Map2k2 – Dual specificity mitogen-activated protein kinase kinase 2, Mesocricetus auratus

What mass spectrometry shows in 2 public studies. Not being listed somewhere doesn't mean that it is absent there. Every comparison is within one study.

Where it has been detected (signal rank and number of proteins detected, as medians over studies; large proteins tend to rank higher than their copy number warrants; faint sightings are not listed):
inferior colliculus | no. 1200 of 5000 (1 study)
BHK-21 cells | no. 3600 of 7000 (1 study)

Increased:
4 °C cold exposure vs 37 °C [hamster BHK-21 fibroblast cells]: 1.4-fold (n=4)